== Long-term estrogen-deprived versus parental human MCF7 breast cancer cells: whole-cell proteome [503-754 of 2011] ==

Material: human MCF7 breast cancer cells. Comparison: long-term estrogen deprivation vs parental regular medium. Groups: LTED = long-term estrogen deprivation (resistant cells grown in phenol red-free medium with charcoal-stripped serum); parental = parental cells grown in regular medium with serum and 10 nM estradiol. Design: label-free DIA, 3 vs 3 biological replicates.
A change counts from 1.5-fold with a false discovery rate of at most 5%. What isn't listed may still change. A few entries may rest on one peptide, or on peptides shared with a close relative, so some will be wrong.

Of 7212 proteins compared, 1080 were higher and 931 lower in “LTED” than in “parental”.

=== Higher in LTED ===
ST8SIA4, CMP-N-acetylneuraminate-poly-alpha-2,8-sialyltransferase | 3x, 3/3 agree
HMGN5, High mobility group nucleosome-binding domain-containing protein 5 | 3x, 3/3 agree
SGSM3, Small G protein signaling modulator 3 | 3x, 3/3 agree
GBP2, Guanylate-binding protein 2 | 3x, 3/3 agree
PLPP2, Phospholipid phosphatase 2 | 2.9x, 3/3 agree
RIT1, GTP-binding protein Rit1 | 2.9x, 3/3 agree
NEDD4, E3 ubiquitin-protein ligase NEDD4 | 2.9x, 3/3 agree
SLC25A40, Mitochondrial glutathione transporter SLC25A40 | 2.9x, 3/3 agree
FBXO4, F-box only protein 4 | 2.9x, 3/3 agree
AKT1, RAC-alpha serine/threonine-protein kinase | 2.9x, 3/3 agree
GNG12, Guanine nucleotide-binding protein G(I)/G(S)/G(O) subunit gamma-12 | 2.9x, 3/3 agree
TMEM106B, Transmembrane protein 106B | 2.9x, 3/3 agree
TCF12, Transcription factor 12 | 2.9x, 3/3 agree
TMSB4X, Thymosin beta-4 | 2.9x, 3/3 agree
GCNT1, Beta-1,3-galactosyl-O-glycosyl-glycoprotein beta-1,6-N-acetylglucosaminyltransferase | 2.9x, 3/3 agree
CARD14, Caspase recruitment domain-containing protein 14 | 2.9x, 3/3 agree
SYNJ2, Synaptojanin-2 | 2.9x, 3/3 agree
SH3KBP1, SH3 domain-containing kinase-binding protein 1 | 2.9x, 3/3 agree
ALDH4A1, Delta-1-pyrroline-5-carboxylate dehydrogenase, mitochondrial | 2.9x, 3/3 agree
NSDHL, Sterol-4-alpha-carboxylate 3-dehydrogenase, decarboxylating | 2.9x, 3/3 agree
PRKACB, cAMP-dependent protein kinase catalytic subunit beta | 2.8x, 3/3 agree
ERBB2, Receptor tyrosine-protein kinase erbB-2 | 2.8x, 3/3 agree
CNPY4, Protein canopy homolog 4 | 2.8x, 3/3 agree
HMGCS1, Hydroxymethylglutaryl-CoA synthase, cytoplasmic | 2.8x, 3/3 agree
SPATA20, Spermatogenesis-associated protein 20 | 2.8x, 3/3 agree
MAP2, Microtubule-associated protein 2 | 2.8x, 3/3 agree
OCIAD2, OCIA domain-containing protein 2 | 2.8x, 3/3 agree
TC2N, Tandem C2 domains nuclear protein | 2.8x, 3/3 agree
RNASE4, Ribonuclease 4 | 2.8x, 3/3 agree
AMMECR1, Nuclear protein AMMECR1 | 2.8x, 3/3 agree
DHCR7, 7-dehydrocholesterol reductase | 2.8x, 3/3 agree
PKP4, Plakophilin-4 | 2.8x, 3/3 agree
PPP1R3D, Protein phosphatase 1 regulatory subunit 3D | 2.8x, 3/3 agree
PICK1, PRKCA-binding protein | 2.8x, 3/3 agree
MFSD10, Major facilitator superfamily domain-containing protein 10 | 2.8x, 3/3 agree
TMEM128, Transmembrane protein 128 | 2.8x, 3/3 agree
CTNND2, Catenin delta-2 | 2.7x, 3/3 agree
WDR24, GATOR2 complex protein WDR24 | 2.7x, 3/3 agree
PGPEP1, Pyroglutamyl-peptidase 1 | 2.7x, 3/3 agree
MB21D2, Nucleotidyltransferase MB21D2 | 2.7x, 3/3 agree
NEDD4L, E3 ubiquitin-protein ligase NEDD4-like | 2.7x, 3/3 agree
PRRT3, Proline-rich transmembrane protein 3 | 2.7x, 3/3 agree
NDRG4, Protein NDRG4 | 2.7x, 3/3 agree
PGM1, Phosphoglucomutase-1 | 2.7x, 3/3 agree
CLMN, Calmin | 2.7x, 3/3 agree
PCMTD2, Protein-L-isoaspartate O-methyltransferase domain-containing protein 2 | 2.7x, 3/3 agree
EXOG, Nuclease EXOG, mitochondrial | 2.7x, 3/3 agree
SEMA3C, Semaphorin-3C | 2.7x, 3/3 agree
PRKCD, Protein kinase C delta type | 2.7x, 3/3 agree
TRIOBP, TRIO and F-actin-binding protein | 2.7x, 3/3 agree
PEX1, Peroxisomal ATPase PEX1 | 2.7x, 3/3 agree
PANK3, Pantothenate kinase 3 | 2.6x, 3/3 agree
SMURF1, E3 ubiquitin-protein ligase SMURF1 | 2.6x, 3/3 agree
TPM4, Tropomyosin alpha-4 chain | 2.6x, 3/3 agree
CSRP1, Cysteine and glycine-rich protein 1 | 2.6x, 3/3 agree
GPC4, Glypican-4 | 2.6x, 3/3 agree
EEIG2, EEIG family member 2 | 2.6x, 3/3 agree
CAMK2D, Calcium/calmodulin-dependent protein kinase type II subunit delta | 2.6x, 3/3 agree
MROH1, Maestro heat-like repeat-containing protein family member 1 | 2.6x, 3/3 agree
ORMDL2, ORM1-like protein 2 | 2.6x, 3/3 agree
PI4K2B, Phosphatidylinositol 4-kinase type 2-beta | 2.6x, 3/3 agree
KIF5C, Kinesin heavy chain isoform 5C | 2.6x, 3/3 agree
NR3C1, Glucocorticoid receptor | 2.6x, 3/3 agree
IQSEC2, IQ motif and SEC7 domain-containing protein 2 | 2.6x, 3/3 agree
TSPO, Translocator protein | 2.6x, 3/3 agree
MTM1, Myotubularin | 2.6x, 3/3 agree
ERG28, Ergosterol biosynthetic protein 28 homolog | 2.6x, 3/3 agree
SLC38A1, Sodium-coupled neutral amino acid symporter 1 | 2.6x, 3/3 agree
SHPRH, E3 ubiquitin-protein ligase SHPRH | 2.6x, 3/3 agree
DPY19L1, Probable C-mannosyltransferase DPY19L1 | 2.6x, 3/3 agree
LAGE3, EKC/KEOPS complex subunit LAGE3 | 2.6x, 3/3 agree
SQOR, Sulfide:quinone oxidoreductase, mitochondrial | 2.5x, 3/3 agree
TSPYL2, Testis-specific Y-encoded-like protein 2 | 2.5x, 3/3 agree
ZNF22, Zinc finger protein 22 | 2.5x, 3/3 agree
TXNDC16, Thioredoxin domain-containing protein 16 | 2.5x, 3/3 agree
POLR1F, DNA-directed RNA polymerase I subunit RPA43 | 2.5x, 3/3 agree
MCTP1, Multiple C2 and transmembrane domain-containing protein 1 | 2.5x, 3/3 agree
GSTT1, Glutathione S-transferase theta-1 | 2.5x, 3/3 agree
SH3BGRL, Adapter SH3BGRL | 2.5x, 3/3 agree
PCIF1, mRNA (2'-O-methyladenosine-N(6)-)-methyltransferase | 2.5x, 3/3 agree
CERS4, Ceramide synthase 4 | 2.5x, 3/3 agree
RAB27B, Ras-related protein Rab-27B | 2.5x, 3/3 agree
RAB24, Ras-related protein Rab-24 | 2.5x, 3/3 agree
SMIM8, Small integral membrane protein 8 | 2.5x, 3/3 agree
GALM, Galactose mutarotase | 2.5x, 3/3 agree
CRABP2, Cellular retinoic acid-binding protein 2 | 2.5x, 3/3 agree
RTL8C, Retrotransposon Gag-like protein 8C | 2.5x, 3/3 agree
TM7SF2, Delta(14)-sterol reductase TM7SF2 | 2.5x, 3/3 agree
RAB20, Ras-related protein Rab-20 | 2.5x, 3/3 agree
HMGCL, Hydroxymethylglutaryl-CoA lyase, mitochondrial | 2.5x, 3/3 agree
PODXL, Podocalyxin | 2.5x, 3/3 agree
YBEY, Endoribonuclease YbeY | 2.5x, 3/3 agree
NAT14, Probable N-acetyltransferase 14 | 2.5x, 3/3 agree
SMARCA2, SWI/SNF-related matrix-associated actin-dependent regulator of chromatin subfamily A member 2 | 2.4x, 3/3 agree
TSC22D4, TSC22 domain family protein 4 | 2.4x, 3/3 agree
CETN2, Centrin-2 | 2.4x, 3/3 agree
TCEAL1, Transcription elongation factor A protein-like 1 | 2.4x, 3/3 agree
MGST1, Microsomal glutathione S-transferase 1 | 2.4x, 3/3 agree
EPPK1, Epiplakin | 2.4x, 3/3 agree
NUP42, Nucleoporin NUP42 | 2.4x, 3/3 agree
GCH1, GTP cyclohydrolase 1 | 2.4x, 3/3 agree
MID2, Probable E3 ubiquitin-protein ligase MID2 | 2.4x, 3/3 agree
XIAP, E3 ubiquitin-protein ligase XIAP | 2.4x, 3/3 agree
ARHGAP10, Rho GTPase-activating protein 10 | 2.4x, 3/3 agree
DECR1, 2,4-dienoyl-CoA reductase [(3E)-enoyl-CoA-producing], mitochondrial | 2.4x, 3/3 agree
MAPDA, N6-Methyl-AMP deaminase | 2.4x, 3/3 agree
ATP2B1, Plasma membrane calcium-transporting ATPase 1 | 2.4x, 3/3 agree
MINDY1, Ubiquitin carboxyl-terminal hydrolase MINDY-1 | 2.4x, 3/3 agree
CAPN5, Calpain-5 | 2.4x, 3/3 agree
ROGDI, Protein rogdi homolog | 2.4x, 3/3 agree
VMA21, Vacuolar ATPase assembly integral membrane protein VMA21 | 2.4x, 3/3 agree
MTMR1, Phosphatidylinositol-3-phosphate phosphatase MTMR1 | 2.4x, 3/3 agree
ACLY, ATP-citrate synthase | 2.4x, 3/3 agree
CUL9, Cullin-9 | 2.4x, 3/3 agree
CCNE2, G1/S-specific cyclin-E2 | 2.3x, 3/3 agree
AIFM2, Ferroptosis suppressor protein 1 | 2.3x, 3/3 agree
VAMP7, Vesicle-associated membrane protein 7 | 2.3x, 3/3 agree
SLC12A2, Solute carrier family 12 member 2 | 2.3x, 3/3 agree
P2RX4, P2X purinoceptor 4 | 2.3x, 3/3 agree
ZKSCAN3, Zinc finger protein with KRAB and SCAN domains 3 | 2.3x, 3/3 agree
NOL4L, Nucleolar protein 4-like | 2.3x, 3/3 agree
SLC38A2, Sodium-coupled neutral amino acid symporter 2 | 2.3x, 3/3 agree
LMF1, Lipase maturation factor 1 | 2.3x, 3/3 agree
CNN2, Calponin-2 | 2.3x, 3/3 agree
NR2F2, COUP transcription factor 2 | 2.3x, 3/3 agree
ACADS, Short-chain specific acyl-CoA dehydrogenase, mitochondrial | 2.3x, 3/3 agree

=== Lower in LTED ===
PIMREG, Protein PIMREG | 2.4x, 3/3 agree
CRELD2, Protein disulfide isomerase CRELD2 | 2.4x, 3/3 agree
TFB2M, Dimethyladenosine transferase 2, mitochondrial | 2.4x, 3/3 agree
KCTD3, BTB/POZ domain-containing protein KCTD3 | 2.4x, 3/3 agree
ARSB, Arylsulfatase B | 2.4x, 3/3 agree
SULT2B1, Sulfotransferase 2B1 | 2.4x, 3/3 agree
ZCCHC7, Zinc finger CCHC domain-containing protein 7 | 2.4x, 3/3 agree
SLCO4C1, Solute carrier organic anion transporter family member 4C1 | 2.4x, 3/3 agree
C1QBP, Complement component 1 Q subcomponent-binding protein, mitochondrial | 2.4x, 3/3 agree
AATF, Protein AATF | 2.4x, 3/3 agree
DNAJC15, DnaJ homolog subfamily C member 15 | 2.4x, 3/3 agree
PFKFB2, 6-phosphofructo-2-kinase/fructose-2,6-bisphosphatase 2 | 2.4x, 3/3 agree
ANGEL1, Protein angel homolog 1 | 2.4x, 3/3 agree
TUBB3, Tubulin beta-3 chain | 2.4x, 3/3 agree
S100A16, Protein S100-A16 | 2.4x, 3/3 agree
FASTKD2, FAST kinase domain-containing protein 2, mitochondrial | 2.4x, 3/3 agree
PPAN, Suppressor of SWI4 1 homolog | 2.3x, 3/3 agree
ZNF106, Zinc finger protein 106 | 2.3x, 3/3 agree
DUS3L, tRNA-dihydrouridine(47) synthase [NAD(P)(+)]-like | 2.3x, 3/3 agree
VAMP8, Vesicle-associated membrane protein 8 | 2.3x, 3/3 agree
MVP, Major vault protein | 2.3x, 3/3 agree
GULP1, PTB domain-containing engulfment adapter protein 1 | 2.3x, 3/3 agree
CEMIP2, Cell surface hyaluronidase CEMIP2 | 2.3x, 3/3 agree
ENDOD1, Endonuclease domain-containing 1 protein | 2.3x, 3/3 agree
YBX2, Y-box-binding protein 2 | 2.3x, 3/3 agree
OSBPL6, Oxysterol-binding protein-related protein 6 | 2.3x, 3/3 agree
CDC123, Translation initiation factor eIF2 assembly protein | 2.3x, 3/3 agree
ECSIT, Evolutionarily conserved signaling intermediate in Toll pathway, mitochondrial | 2.3x, 3/3 agree
MT2A, Metallothionein-2 | 2.3x, 3/3 agree
AHDC1, Transcription factor Gibbin | 2.3x, 3/3 agree
CUEDC1, CUE domain-containing protein 1 | 2.3x, 3/3 agree
SP110, Sp110 nuclear body protein | 2.3x, 3/3 agree
QSOX2, Sulfhydryl oxidase 2 | 2.3x, 3/3 agree
GATAD2A, Transcriptional repressor p66-alpha | 2.3x, 3/3 agree
SLC5A6, Sodium-dependent multivitamin transporter | 2.3x, 3/3 agree
IGF1R, Insulin-like growth factor 1 receptor | 2.3x, 3/3 agree
SCARB1, SCARB1 protein | 2.3x, 3/3 agree
SIGMAR1, Sigma non-opioid intracellular receptor 1 | 2.3x, 3/3 agree
RIOK2, Serine/threonine-protein kinase RIO2 | 2.3x, 3/3 agree
ST7, Suppressor of tumorigenicity 7 protein | 2.3x, 3/3 agree
GPBP1, Vasculin | 2.3x, 3/3 agree
CEBPZ, CCAAT/enhancer-binding protein zeta | 2.3x, 3/3 agree
STAT1, Signal transducer and activator of transcription 1-alpha/beta | 2.3x, 3/3 agree
PACC1, Proton-activated chloride channel | 2.2x, 3/3 agree
RASAL2, Ras GTPase-activating protein nGAP | 2.2x, 3/3 agree
ZNG1F, Zinc-regulated GTPase metalloprotein activator 1F | 2.2x, 3/3 agree
PPID, Peptidyl-prolyl cis-trans isomerase D | 2.2x, 3/3 agree
CPD, Carboxypeptidase D | 2.2x, 3/3 agree
PTRHD1, Putative peptidyl-tRNA hydrolase PTRHD1 | 2.2x, 3/3 agree
FA2H, Fatty acid 2-hydroxylase | 2.2x, 3/3 agree
UQCRB, Cytochrome b-c1 complex subunit 7 | 2.2x, 3/3 agree
CFAP45, Cilia- and flagella-associated protein 45 | 2.2x, 3/3 agree
FAS, Tumor necrosis factor receptor superfamily member 6 | 2.2x, 3/3 agree
WDR46, WD repeat-containing protein 46 | 2.2x, 3/3 agree
MRNIP, MRN complex-interacting protein | 2.2x, 3/3 agree
IKBIP, Inhibitor of nuclear factor kappa-B kinase-interacting protein | 2.2x, 3/3 agree
CYTH1, Cytohesin-1 | 2.2x, 3/3 agree
TPT1, Translationally-controlled tumor protein | 2.2x, 3/3 agree
GLUD2, Glutamate dehydrogenase 2, mitochondrial | 2.2x, 3/3 agree
RTKN, Rhotekin | 2.2x, 3/3 agree
COPG2, Coatomer subunit gamma-2 | 2.2x, 3/3 agree
MPHOSPH10, U3 small nucleolar ribonucleoprotein protein MPP10 | 2.2x, 3/3 agree
ITPK1, Inositol-tetrakisphosphate 1-kinase | 2.2x, 3/3 agree
ADAM15, Disintegrin and metalloproteinase domain-containing protein 15 | 2.2x, 3/3 agree
SNX18, Sorting nexin-18 | 2.2x, 3/3 agree
DCTD, Deoxycytidylate deaminase | 2.2x, 3/3 agree
TENT4B, Terminal nucleotidyltransferase 4B | 2.2x, 3/3 agree
UBAP2, Ubiquitin-associated protein 2 | 2.2x, 3/3 agree
CAPN2, Calpain-2 catalytic subunit | 2.2x, 3/3 agree
IRF2, Interferon regulatory factor 2 | 2.2x, 3/3 agree
P4HTM, Transmembrane prolyl 4-hydroxylase | 2.2x, 3/3 agree
ZNF703, Zinc finger protein 703 | 2.2x, 3/3 agree
ABCB8, Mitochondrial potassium channel ATP-binding subunit | 2.2x, 3/3 agree
RERG, Ras-related and estrogen-regulated growth inhibitor | 2.1x, 3/3 agree
RBM38, RNA-binding protein 38 | 2.1x, 3/3 agree
WDR75, WD repeat-containing protein 75 | 2.1x, 3/3 agree
CLUH, Clustered mitochondria protein homolog | 2.1x, 3/3 agree
DCDC2, Doublecortin domain-containing protein 2 | 2.1x, 3/3 agree
FOSL2, Fos-related antigen 2 | 2.1x, 3/3 agree
CLDN7, Claudin-7 | 2.1x, 3/3 agree
MRPL42, Large ribosomal subunit protein mL42 | 2.1x, 3/3 agree
MTRR, Methionine synthase reductase | 2.1x, 3/3 agree
ESF1, ESF1 homolog | 2.1x, 3/3 agree
PRRC2B, Protein PRRC2B | 2.1x, 3/3 agree
S100A9, Protein S100-A9 | 2.1x, 3/3 agree
RIOK1, Serine/threonine-protein kinase RIO1 | 2.1x, 3/3 agree
SUGP2, SURP and G-patch domain-containing protein 2 | 2.1x, 3/3 agree
TXLNG, Gamma-taxilin | 2.1x, 3/3 agree
NR2C2AP, Nuclear receptor 2C2-associated protein | 2.1x, 3/3 agree
MYBBP1A, Myb-binding protein 1A | 2.1x, 3/3 agree
SMAD4, Mothers against decapentaplegic homolog 4 | 2.1x, 3/3 agree
PNPT1, Polyribonucleotide nucleotidyltransferase 1, mitochondrial | 2.1x, 3/3 agree
CALD1, Caldesmon | 2.1x, 3/3 agree
DDX21, Nucleolar RNA helicase 2 | 2.1x, 3/3 agree
TTYH3, Protein tweety homolog 3 | 2.1x, 3/3 agree
UBE2T, Ubiquitin-conjugating enzyme E2 T | 2.1x, 3/3 agree
DDX49, Probable ATP-dependent RNA helicase DDX49 | 2.1x, 3/3 agree
TMEM120A, Transmembrane protein 120A | 2.1x, 3/3 agree
KHK, Ketohexokinase | 2.1x, 3/3 agree
CD47, Leukocyte surface antigen CD47 | 2.1x, 3/3 agree
PRICKLE3, Prickle planar cell polarity protein 3 | 2.1x, 3/3 agree
CORO1C, Coronin-1C | 2.1x, 3/3 agree
USP28, Ubiquitin carboxyl-terminal hydrolase 28 | 2.1x, 3/3 agree
DDX47, Probable ATP-dependent RNA helicase DDX47 | 2.1x, 3/3 agree
SORL1, Sortilin-related receptor | 2.1x, 3/3 agree
SDHB, Succinate dehydrogenase [ubiquinone] iron-sulfur subunit, mitochondrial | 2x, 3/3 agree
HEATR1, HEAT repeat-containing protein 1 | 2x, 3/3 agree
RNASET2, Ribonuclease T2 | 2x, 3/3 agree
ZNF593, Zinc finger protein 593 | 2x, 3/3 agree
ERAL1, GTPase Era, mitochondrial | 2x, 3/3 agree
BSG, Basigin | 2x, 3/3 agree
TCAF1, TRPM8 channel-associated factor 1 | 2x, 3/3 agree
ATP2B4, Plasma membrane calcium-transporting ATPase 4 | 2x, 3/3 agree
OTUD5, OTU domain-containing protein 5 | 2x, 3/3 agree
UTP4, U3 small nucleolar RNA-associated protein 4 homolog | 2x, 3/3 agree
RRP1, Ribosomal RNA processing protein 1 homolog A | 2x, 3/3 agree
APRT, Adenine phosphoribosyltransferase | 2x, 3/3 agree
KPNA2, Importin subunit alpha-1 | 2x, 3/3 agree
COX19, Cytochrome c oxidase assembly protein COX19 | 2x, 3/3 agree
GALNS, N-acetylgalactosamine-6-sulfatase | 2x, 3/3 agree
NAGPA, N-acetylglucosamine-1-phosphodiester alpha-N-acetylglucosaminidase | 2x, 3/3 agree
LCP1, Plastin-2 | 2x, 3/3 agree
TCOF1, Treacle protein | 2x, 3/3 agree
SH3BP1, SH3 domain-binding protein 1 | 2x, 3/3 agree
SUPV3L1, ATP-dependent RNA helicase SUPV3L1, mitochondrial | 2x, 3/3 agree
CHCHD2, Coiled-coil-helix-coiled-coil-helix domain-containing protein 2 | 2x, 3/3 agree